## Pseudomonas aeruginosa PA4322 AAA+ ATPase domain-containing protein

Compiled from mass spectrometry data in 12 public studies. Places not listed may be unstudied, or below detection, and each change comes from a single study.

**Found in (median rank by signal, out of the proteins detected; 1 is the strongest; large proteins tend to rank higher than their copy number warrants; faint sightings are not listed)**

* cultured cells (Pseudomonas aeruginosa with Pseudomonas phage WCHPA-P1) | rank 700 of 3400 (1 study)
* intracellular in epithelial cells (Pseudomonas aeruginosa with Homo sapiens) | rank 860 of 4200 (1 study)
* cultured cells | rank 890 of 2800 (9 studies, middle half 510 to 990)
* cultured cells (Pseudomonas aeruginosa with Pseudomonas phage phiKZ) | rank 960 of 3000 (2 studies, 480 to 1400)

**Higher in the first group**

* carbenicillin (4 h) vs untreated 4 h control, in Pseudomonas aeruginosa clinical isolate LESB58 grown in cation-adjusted Mueller-Hinton broth: 1.8× (n=4)
* carbenicillin (4 h) vs untreated 4 h control, in Pseudomonas aeruginosa clinical isolate LESlike1 grown in cation-adjusted Mueller-Hinton broth: 1.7× (n=4)

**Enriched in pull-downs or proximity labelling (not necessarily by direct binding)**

* heme probe IW39 vs DMSO, cells grown in minimal medium, in probe-labelled, biotin-enriched proteins from Pseudomonas aeruginosa PAO1 cells: 2.9× (n=4)